# Gallus gallus SORCS2, PKD domain-containing protein

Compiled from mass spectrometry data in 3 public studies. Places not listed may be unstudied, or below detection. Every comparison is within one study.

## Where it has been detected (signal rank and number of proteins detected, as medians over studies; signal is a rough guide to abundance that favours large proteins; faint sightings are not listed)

  brain — rank 2700 of 6300 (1 study)
  chondrogenic micromass culture — rank 3900 of 5900 (1 study)

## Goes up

  chondrogenic micromass cultures from chicken embryonic limb bud chondroprogenitor cells; day 6 vs day 1 of chondrogenic culture: 1.7× (n=3)

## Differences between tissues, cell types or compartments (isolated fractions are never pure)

  Gallus gallus embryo cells; migrasomes (collagen) vs cell body: 3.3× higher (n=3)
  Gallus gallus embryo cells; migrasomes (trypsin) vs cell body: 2.4× higher (n=2)